C4B63_69g318c – Uncharacterized protein in Trypanosoma cruzi [A0A2V2UXP7]

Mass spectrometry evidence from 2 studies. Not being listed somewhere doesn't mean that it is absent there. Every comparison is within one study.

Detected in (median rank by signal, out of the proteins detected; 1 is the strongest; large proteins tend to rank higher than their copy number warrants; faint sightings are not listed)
trypomastigotes [rank 1500 of 2300 (1 study)]
cultured cells [rank 1700 of 3200 (1 study)]
cultured cells (Trypanosoma cruzi with Rattus norvegicus) [rank 2100 of 3100 (1 study)]

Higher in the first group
metacyclic trypomastigotes vs epimastigotes — Trypanosoma cruzi Sylvio X10 metacyclic trypomastigotes purified from culture vs Trypanosoma cruzi Sylvio X10 epimastigotes from axenic culture — 1.9× (n=4)
cell-derived trypomastigotes vs epimastigotes — Trypanosoma cruzi Sylvio X10 cell culture-derived trypomastigotes from infected H9-C2 cardiomyocyte cultures vs Trypanosoma cruzi Sylvio X10 epimastigotes from axenic culture — 1.9× (n=4)